Title: GOLS1 – Galactinol synthase 1 in Arabidopsis thaliana

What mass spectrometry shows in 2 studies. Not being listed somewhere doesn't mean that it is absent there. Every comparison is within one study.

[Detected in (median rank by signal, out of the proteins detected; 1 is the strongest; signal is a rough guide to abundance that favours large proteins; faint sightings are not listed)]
seed [no. 5100 of 7800 (1 study)]

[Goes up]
Arabidopsis thaliana plants; nitrogen starvation vs control with nitrogen, in atg7 knockout: quantified only in atg7 N starvation (n=4)
Arabidopsis thaliana plants; nitrogen starvation vs control with nitrogen, in atg8 nine-gene mutant: quantified only in atg8 N starvation (n=4)